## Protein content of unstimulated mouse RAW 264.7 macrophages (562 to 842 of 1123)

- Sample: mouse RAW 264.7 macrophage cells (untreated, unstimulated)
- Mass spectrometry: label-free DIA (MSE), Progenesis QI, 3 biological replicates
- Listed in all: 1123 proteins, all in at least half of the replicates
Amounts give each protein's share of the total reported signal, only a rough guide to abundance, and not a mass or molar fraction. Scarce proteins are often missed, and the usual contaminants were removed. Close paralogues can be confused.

| rank | gene | name | amount (ppm) |
| --- | --- | --- | --- |
| 562 | Psmc6 | 26S proteasome regulatory subunit 10B | 360 |
| 563 | Rab12 | Ras-related protein Rab-12 | 360 |
| 564 | Eif3e | Eukaryotic translation initiation factor 3 subunit E | 360 |
| 565 | Cxcl2 | C-X-C motif chemokine 2 | 360 |
| 566 | Nrap/Ralbp1 | Nebulin-related-anchoring protein | 360 |
| 567 | Cyp7a1 | Cytochrome P450 7A1 | 360 |
| 568 | Psmc5 | 26S proteasome regulatory subunit 8 | 360 |
| 569 | Cyp51a1 | Lanosterol 14-alpha demethylase | 350 |
| 570 | Psmc4 | 26S proteasome regulatory subunit 6B | 350 |
| 571 | Cep135 | Centrosomal protein of 135 kDa | 350 |
| 572 | Sfn | 14-3-3 protein sigma | 350 |
| 573 | Ybx1 | Y-box-binding protein 1 | 350 |
| 574 | Mad1l1/Ttll13/Rab3ip/… | Mitotic spindle assembly checkpoint protein MAD1 | 350 |
| 575 | Insr | Insulin receptor | 350 |
| 576 | Atp2c1 | Calcium-transporting ATPase type 2C member 1 | 350 |
| 577 | Ifi44 | Interferon-induced protein 44 | 340 |
| 578 | Mndal | Myeloid cell nuclear differentiation antigen-like protein | 340 |
| 579 | Nono | Non-POU domain-containing octamer-binding protein | 340 |
| 580 | Gimap8 | GTPase IMAP family member 8 | 340 |
| 581 | Hspa2 | Heat shock-related 70 kDa protein 2 | 340 |
| 582 | Ssr1 | Translocon-associated protein subunit alpha | 340 |
| 583 | Akr1d1 | Aldo-keto reductase family 1 member D1 | 340 |
| 584 | Gnat2 | Guanine nucleotide-binding protein G(t) subunit alpha-2 | 340 |
| 585 | Il1rn | Interleukin-1 receptor antagonist protein | 340 |
| 586 | Rab3b | Ras-related protein Rab-3B | 340 |
| 587 | Actn4 | Alpha-actinin-4 | 330 |
| 588 | Idh3a | Isocitrate dehydrogenase [NAD] subunit alpha, mitochondrial | 330 |
| 589 | Rpn1 | Dolichyl-diphosphooligosaccharide--protein glycosyltransferase subunit 1 | 330 |
| 590 | Snx32 | Sorting nexin-32 | 330 |
| 591 | Snrpd1 | Small nuclear ribonucleoprotein Sm D1 | 330 |
| 592 | Mtpn | Myotrophin | 330 |
| 593 | Tgfbr3 | Transforming growth factor beta receptor type 3 | 330 |
| 594 | Rcc2 | Protein RCC2 | 330 |
| 595 | Snd1 | Staphylococcal nuclease domain-containing protein 1 | 330 |
| 596 | Idh2 | Isocitrate dehydrogenase [NADP], mitochondrial | 330 |
| 597 | Cox4i1 | Cytochrome c oxidase subunit 4 isoform 1, mitochondrial | 330 |
| 598 | Ifi204/Pyhin1 | Interferon-activable protein 204 | 330 |
| 599 | Ahsa1 | Activator of 90 kDa heat shock protein ATPase homolog 1 | 330 |
| 600 | Rab8b | Ras-related protein Rab-8B | 320 |
| 601 | Zswim6 | Zinc finger SWIM domain-containing protein 6 | 320 |
| 602 | Nop56 | Nucleolar protein 56 | 320 |
| 603 | Pla2g4a | Cytosolic phospholipase A2 | 320 |
| 604 | Eif2s1 | Eukaryotic translation initiation factor 2 subunit 1 | 320 |
| 605 | Taok3 | Serine/threonine-protein kinase TAO3 | 320 |
| 606 | Tpd52l1 | Tumor protein D53 | 310 |
| 607 | Slc9a2 | Sodium/hydrogen exchanger 2 | 310 |
| 608 | Vapa | Vesicle-associated membrane protein-associated protein A | 310 |
| 609 | Tcf4 | Transcription factor 4 | 310 |
| 610 | Pik3cb | Phosphatidylinositol 4,5-bisphosphate 3-kinase catalytic subunit beta isoform | 310 |
| 611 | Ppid | Peptidyl-prolyl cis-trans isomerase D | 310 |
| 612 | Sos1 | Son of sevenless homolog 1 | 310 |
| 613 | Nudc | Nuclear migration protein nudC | 310 |
| 614 | Psme3 | Proteasome activator complex subunit 3 | 310 |
| 615 | Parg | Poly(ADP-ribose) glycohydrolase | 310 |
| 616 | Acot7 | Cytosolic acyl coenzyme A thioester hydrolase | 310 |
| 617 | Fv4 | Retrovirus-related Env polyprotein from Fv-4 locus | 310 |
| 618 | Gcc2 | GRIP and coiled-coil domain-containing protein 2 | 310 |
| 619 | Myl6b | Myosin light chain 6B | 310 |
| 620 | Ddx39a | ATP-dependent RNA helicase DDX39A | 300 |
| 621 | Ctsz | Cathepsin Z | 300 |
| 622 | Polr2a | DNA-directed RNA polymerase II subunit RPB1 | 300 |
| 623 | Galk1 | Galactokinase | 300 |
| 624 | Nktr | NK-tumor recognition protein | 300 |
| 625 | Aars1/Vav2/Arhgap26/… | Alanine--tRNA ligase, cytoplasmic | 300 |
| 626 | Znf318 | Zinc finger protein 318 | 300 |
| 627 | Anxa6 | Annexin A6 | 300 |
| 628 | Myh10 | Myosin-10 | 290 |
| 629 | Trim28 | Transcription intermediary factor 1-beta | 290 |
| 630 | Stmn1/Stmn2 | Stathmin | 290 |
| 631 | Map2k1/Map2k2 | Dual specificity mitogen-activated protein kinase kinase 1 | 290 |
| 632 | Ddx4 | ATP-dependent RNA helicase DDX4 | 290 |
| 633 | Adss2 | Adenylosuccinate synthetase isozyme 2 | 290 |
| 634 | Cul3 | Cullin-3 | 290 |
| 635 | Trak1 | Trafficking kinesin-binding protein 1 | 290 |
| 636 | Ccdc162 | Coiled-coil domain-containing protein 162 | 280 |
| 637 | Pgls | 6-phosphogluconolactonase | 280 |
| 638 | Eif3f | Eukaryotic translation initiation factor 3 subunit F | 280 |
| 639 | Cdc37 | Hsp90 co-chaperone Cdc37 | 280 |
| 640 | Vasp | Vasodilator-stimulated phosphoprotein | 280 |
| 641 | Grn | Progranulin | 280 |
| 642 | Ssrp1 | FACT complex subunit SSRP1 | 280 |
| 643 | Ube2l3/Btg3/Taf1a | Ubiquitin-conjugating enzyme E2 L3 | 280 |
| 644 | Ak7 | Adenylate kinase 7 | 280 |
| 645 | Chd4/Arglu1 | Chromodomain-helicase-DNA-binding protein 4 | 280 |
| 646 | Mthfd1l | Monofunctional C1-tetrahydrofolate synthase, mitochondrial | 270 |
| 647 | Atp1a4 | Sodium/potassium-transporting ATPase subunit alpha-4 | 270 |
| 648 | Rpl35a | Large ribosomal subunit protein eL33 | 270 |
| 649 | Atox1 | Copper transport protein ATOX1 | 270 |
| 650 | Bsg | Basigin | 270 |
| 651 | Psma1 | Proteasome subunit alpha type-1 | 270 |
| 652 | Arpc2 | Actin-related protein 2/3 complex subunit 2 | 270 |
| 653 | Etf1 | Eukaryotic peptide chain release factor subunit 1 | 270 |
| 654 | Lamp2 | Lysosome-associated membrane glycoprotein 2 | 270 |
| 655 | Hexa | Beta-hexosaminidase subunit alpha | 270 |
| 656 | Nlk | Serine/threonine-protein kinase NLK | 270 |
| 657 | Psmd12 | 26S proteasome non-ATPase regulatory subunit 12 | 270 |
| 658 | Acads | Short-chain specific acyl-CoA dehydrogenase, mitochondrial | 260 |
| 659 | Ifit1 | Antiviral innate immune response effector IFIT1 | 260 |
| 660 | Rab5c | Ras-related protein Rab-5C | 260 |
| 661 | Cpt2 | Carnitine O-palmitoyltransferase 2, mitochondrial | 260 |
| 662 | Acat1 | Acetyl-CoA acetyltransferase, mitochondrial | 260 |
| 663 | Vps54 | Vacuolar protein sorting-associated protein 54 | 260 |
| 664 | Pdia4 | Protein disulfide-isomerase A4 | 260 |
| 665 | Dbf4 | Protein DBF4 homolog A | 260 |
| 666 | Smu1 | WD40 repeat-containing protein SMU1 | 260 |
| 667 | Tbc1d23 | TBC1 domain family member 23 | 250 |
| 668 | Sdr9c7 | Short-chain dehydrogenase/reductase family 9C member 7 | 250 |
| 669 | Raly | RNA-binding protein Raly | 250 |
| 670 | Aox4 | Aldehyde oxidase 4 | 250 |
| 671 | Pls1 | Plastin-1 | 240 |
| 672 | Fhad1 | Forkhead-associated domain-containing protein 1 | 240 |
| 673 | Rbpj | Recombining binding protein suppressor of hairless | 240 |
| 674 | Ttbk1 | Tau-tubulin kinase 1 | 240 |
| 675 | Trpm6 | Transient receptor potential cation channel subfamily M member 6 | 240 |
| 676 | Itih5 | Inter-alpha-trypsin inhibitor heavy chain H5 | 240 |
| 677 | Nos2 | Nitric oxide synthase, inducible | 240 |
| 678 | Pmpca | Mitochondrial-processing peptidase subunit alpha | 240 |
| 679 | Dynll1 | Dynein light chain 1, cytoplasmic | 240 |
| 680 | Uba2 | SUMO-activating enzyme subunit 2 | 240 |
| 681 | Rcn2 | Reticulocalbin-2 | 240 |
| 682 | Pdcd6 | Programmed cell death protein 6 | 240 |
| 683 | Lasp1 | LIM and SH3 domain protein 1 | 240 |
| 684 | Ubr2 | E3 ubiquitin-protein ligase UBR2 | 240 |
| 685 | Madd | MAP kinase-activating death domain protein | 240 |
| 686 | Uggt1/Akap17b/Ptrh2 | UDP-glucose:glycoprotein glucosyltransferase 1 | 240 |
| 687 | Rcc1 | Regulator of chromosome condensation | 240 |
| 688 | Rbm39 | RNA-binding protein 39 | 230 |
| 689 | Psma3 | Proteasome subunit alpha type-3 | 230 |
| 690 | Frmd4b | FERM domain-containing protein 4B | 230 |
| 691 | Eprs1 | Bifunctional glutamate/proline--tRNA ligase | 230 |
| 692 | Arhgap35 | Rho GTPase-activating protein 35 | 230 |
| 693 | Slc25a4 | ADP/ATP translocase 1 | 230 |
| 694 | Prep | Prolyl endopeptidase | 230 |
| 695 | Asap1 | Arf-GAP with SH3 domain, ANK repeat and PH domain-containing protein 1 | 230 |
| 696 | Niban2 | Protein Niban 2 | 230 |
| 697 | Osbpl8 | Oxysterol-binding protein-related protein 8 | 230 |
| 698 | Tubb6 | Tubulin beta-6 chain | 230 |
| 699 | Itgb2/Itgb7 | Integrin beta-2 | 230 |
| 700 | Selenbp1/Selenbp2 | Methanethiol oxidase | 230 |
| 701 | Rsu1 | Ras suppressor protein 1 | 230 |
| 702 | Ddx3x | ATP-dependent RNA helicase DDX3X | 220 |
| 703 | Thap4/Cdk5 | Peroxynitrite isomerase THAP4 | 220 |
| 704 | Nrxn3 | Neurexin-3 | 220 |
| 705 | Hck/Lyn | Tyrosine-protein kinase HCK | 220 |
| 706 | Myh14 | Myosin-14 | 220 |
| 707 | Lmnb1 | Lamin-B1 | 220 |
| 708 | Lmnb2 | Lamin-B2 | 220 |
| 709 | Aldh9a1 | 4-trimethylaminobutyraldehyde dehydrogenase | 220 |
| 710 | Mars1 | Methionine--tRNA ligase, cytoplasmic | 220 |
| 711 | Lipk | Lipase member K | 220 |
| 712 | Hcls1 | Hematopoietic lineage cell-specific protein | 220 |
| 713 | Uap1l1 | UDP-N-acetylhexosamine pyrophosphorylase-like protein 1 | 220 |
| 714 | Nefm | Neurofilament medium polypeptide | 220 |
| 715 | Rab3a | Ras-related protein Rab-3A | 220 |
| 716 | Thoc5 | THO complex subunit 5 homolog | 220 |
| 717 | Adss1 | Adenylosuccinate synthetase isozyme 1 | 220 |
| 718 | Acat2 | Acetyl-CoA acetyltransferase, cytosolic | 220 |
| 719 | Tada1 | Transcriptional adapter 1 | 210 |
| 720 | Cspp1 | Centrosome and spindle pole associated protein 1 | 210 |
| 721 | Arf4 | ADP-ribosylation factor 4 | 210 |
| 722 | Eno3 | Beta-enolase | 210 |
| 723 | Cmpk1 | UMP-CMP kinase | 210 |
| 724 | Serpine1 | Plasminogen activator inhibitor 1 | 210 |
| 725 | Tbc1d25 | TBC1 domain family member 25 | 210 |
| 726 | Dpy30 | Protein dpy-30 homolog | 210 |
| 727 | Plxna3 | Plexin-A3 | 210 |
| 728 | Klhl29 | Kelch-like protein 29 | 210 |
| 729 | Rpn2 | Dolichyl-diphosphooligosaccharide--protein glycosyltransferase subunit 2 | 210 |
| 730 | Eif4g1 | Eukaryotic translation initiation factor 4 gamma 1 | 210 |
| 731 | Actn2 | Alpha-actinin-2 | 210 |
| 732 | Sesn1 | Sestrin-1 | 210 |
| 733 | Oxsr1 | Serine/threonine-protein kinase OSR1 | 210 |
| 734 | Usp1 | Ubiquitin carboxyl-terminal hydrolase 1 | 210 |
| 735 | Myl3 | Myosin light chain 3 | 210 |
| 736 | Cyrib | CYFIP-related Rac1 interactor B | 210 |
| 737 | Coro1c | Coronin-1C | 200 |
| 738 | Shroom2 | Protein Shroom2 | 200 |
| 739 | Prdx3 | Thioredoxin-dependent peroxide reductase, mitochondrial | 200 |
| 740 | Aco1 | Cytoplasmic aconitate hydratase | 200 |
| 741 | Hmga1 | High mobility group protein HMG-I/HMG-Y | 200 |
| 742 | Twf2 | Twinfilin-2 | 200 |
| 743 | Plxna1/Trdmt1/Rxrg/… | Plexin-A1 | 200 |
| 744 | Loxhd1/Gpatch8/Tulp4 | Lipoxygenase homology domain-containing protein 1 | 200 |
| 745 | Psmc2 | 26S proteasome regulatory subunit 7 | 200 |
| 746 | Flt1 | Vascular endothelial growth factor receptor 1 | 200 |
| 747 | Rbm44 | RNA-binding protein 44 | 200 |
| 748 | Inpp5a | Inositol polyphosphate-5-phosphatase A | 200 |
| 749 | Lpl | Lipoprotein lipase | 200 |
| 750 | Cnnm2 | Metal transporter CNNM2 | 200 |
| 751 | Pafah1b2 | Platelet-activating factor acetylhydrolase IB subunit alpha2 | 200 |
| 752 | Pank1 | Pantothenate kinase 1 | 200 |
| 753 | Glrx3 | Glutaredoxin-3 | 200 |
| 754 | Arhgef16 | Rho guanine nucleotide exchange factor 16 | 200 |
| 755 | Sqstm1 | Sequestosome-1 | 200 |
| 756 | Nup85 | Nuclear pore complex protein Nup85 | 190 |
| 757 | Eif3j1/Eif3j2 | Eukaryotic translation initiation factor 3 subunit J-A | 190 |
| 758 | Ddx1 | ATP-dependent RNA helicase DDX1 | 190 |
| 759 | Naga | Alpha-N-acetylgalactosaminidase | 190 |
| 760 | Aldh1a2 | Retinal dehydrogenase 2 | 190 |
| 761 | Mx2 | Interferon-induced GTP-binding protein Mx2 | 190 |
| 762 | Tubb1 | Tubulin beta-1 chain | 190 |
| 763 | Cdk5rap2 | CDK5 regulatory subunit-associated protein 2 | 190 |
| 764 | Sipa1l1 | Signal-induced proliferation-associated 1-like protein 1 | 190 |
| 765 | Acp3 | Prostatic acid phosphatase | 190 |
| 766 | Ero1b | ERO1-like protein beta | 190 |
| 767 | Rpgrip1 | X-linked retinitis pigmentosa GTPase regulator-interacting protein 1 | 190 |
| 768 | Wdr45 | WD repeat domain phosphoinositide-interacting protein 4 | 190 |
| 769 | Vdac1 | Non-selective voltage-gated ion channel VDAC1 | 190 |
| 770 | Nedd8 | Ubiquitin-like protein NEDD8 | 190 |
| 771 | Pld1 | Phospholipase D1 | 190 |
| 772 | Mcm7 | DNA replication licensing factor MCM7 | 190 |
| 773 | Dzip1 | Cilium assembly protein DZIP1 | 190 |
| 774 | Akt1 | RAC-alpha serine/threonine-protein kinase | 190 |
| 775 | Map3k20 | Mitogen-activated protein kinase kinase kinase 20 | 180 |
| 776 | Slc8a3 | Sodium/calcium exchanger 3 | 180 |
| 777 | Lrp6 | Low-density lipoprotein receptor-related protein 6 | 180 |
| 778 | Rpap3 | RNA polymerase II-associated protein 3 | 180 |
| 779 | Lrpap1 | Alpha-2-macroglobulin receptor-associated protein | 180 |
| 780 | Prdx4 | Peroxiredoxin-4 | 180 |
| 781 | Adk | Adenosine kinase | 180 |
| 782 | Mvp | Major vault protein | 180 |
| 783 | Prkar1b | cAMP-dependent protein kinase type I-beta regulatory subunit | 170 |
| 784 | Ddx6 | Probable ATP-dependent RNA helicase DDX6 | 170 |
| 785 | Phb1 | Prohibitin 1 | 170 |
| 786 | Vcl | Vinculin | 170 |
| 787 | Cyb5r3 | NADH-cytochrome b5 reductase 3 | 170 |
| 788 | Rdx | Radixin | 170 |
| 789 | Rab26 | Ras-related protein Rab-26 | 170 |
| 790 | Acad8 | Isobutyryl-CoA dehydrogenase, mitochondrial | 170 |
| 791 | Ulk4 | Serine/threonine-protein kinase ULK4 | 170 |
| 792 | Antxr1 | Anthrax toxin receptor 1 | 170 |
| 793 | Slf2 | SMC5-SMC6 complex localization factor protein 2 | 170 |
| 794 | Matr3 | Matrin-3 | 160 |
| 795 | Nasp | Nuclear autoantigenic sperm protein | 160 |
| 796 | Psmd14 | 26S proteasome non-ATPase regulatory subunit 14 | 160 |
| 797 | Txndc17 | Thioredoxin domain-containing protein 17 | 160 |
| 798 | Rlig1 | RNA ligase 1 | 160 |
| 799 | Ldhc | L-lactate dehydrogenase C chain | 160 |
| 800 | Riox1 | Ribosomal oxygenase 1 | 160 |
| 801 | Dnajb11 | DnaJ homolog subfamily B member 11 | 160 |
| 802 | Acadl | Long-chain specific acyl-CoA dehydrogenase, mitochondrial | 160 |
| 803 | Myh6 | Myosin-6 | 160 |
| 804 | Kif16b | Kinesin-like protein KIF16B | 160 |
| 805 | Mtbp | Mdm2-binding protein | 160 |
| 806 | Ppp2cb/Ppp2ca | Serine/threonine-protein phosphatase 2A catalytic subunit beta isoform | 160 |
| 807 | Tpm3 | Tropomyosin alpha-3 chain | 150 |
| 808 | Rhoc | Rho-related GTP-binding protein RhoC | 150 |
| 809 | Comtd1 | Catechol O-methyltransferase domain-containing protein 1 | 150 |
| 810 | Rab4a/Rab4b | Ras-related protein Rab-4A | 150 |
| 811 | Acta2/Actg2 | Actin, aortic smooth muscle | 150 |
| 812 | Prph | Peripherin | 150 |
| 813 | Rpl21 | Large ribosomal subunit protein eL21 | 150 |
| 814 | Fubp1 | Far upstream element-binding protein 1 | 150 |
| 815 | Dppa5a | Developmental pluripotency-associated protein 5A | 150 |
| 816 | Abce1 | ATP-binding cassette sub-family E member 1 | 150 |
| 817 | Caprin1 | Caprin-1 | 150 |
| 818 | Plxna4 | Plexin-A4 | 150 |
| 819 | Psmd1 | 26S proteasome non-ATPase regulatory subunit 1 | 150 |
| 820 | Atp1a2 | Sodium/potassium-transporting ATPase subunit alpha-2 | 150 |
| 821 | Septin7 | Septin-7 | 150 |
| 822 | Rab3d | Ras-related protein Rab-3D | 150 |
| 823 | Rpl32 | Large ribosomal subunit protein eL32 | 150 |
| 824 | Dync1i2 | Cytoplasmic dynein 1 intermediate chain 2 | 150 |
| 825 | Cyp2j5 | Cytochrome P450 2J5 | 150 |
| 826 | Paics | Bifunctional phosphoribosylaminoimidazole carboxylase/phosphoribosylaminoimidazole succinocarboxamide synthetase | 150 |
| 827 | Basp1 | Brain acid soluble protein 1 | 150 |
| 828 | Efhd2 | EF-hand domain-containing protein D2 | 140 |
| 829 | Tuba1b | Tubulin alpha-1B chain | 140 |
| 830 | Gnb1 | Guanine nucleotide-binding protein G(I)/G(S)/G(T) subunit beta-1 | 140 |
| 831 | Sesn2 | Sestrin-2 | 140 |
| 832 | Znf516 | Zinc finger protein 516 | 140 |
| 833 | Ncf1 | Neutrophil cytosol factor 1 | 140 |
| 834 | Luc7l3 | Luc7-like protein 3 | 140 |
| 835 | Sec61a1/Sec61a2 | Protein transport protein Sec61 subunit alpha isoform 1 | 140 |
| 836 | Capza1 | F-actin-capping protein subunit alpha-1 | 140 |
| 837 | H3-5 | Histone H3.3C | 140 |
| 838 | Ap1b1 | AP-1 complex subunit beta-1 | 140 |
| 839 | Asap2 | Arf-GAP with SH3 domain, ANK repeat and PH domain-containing protein 2 | 140 |
| 840 | Lap3 | Cytosol aminopeptidase | 140 |
| 841 | Eif4h | Eukaryotic translation initiation factor 4H | 140 |
| 842 | Marcksl1 | MARCKS-related protein | 130 |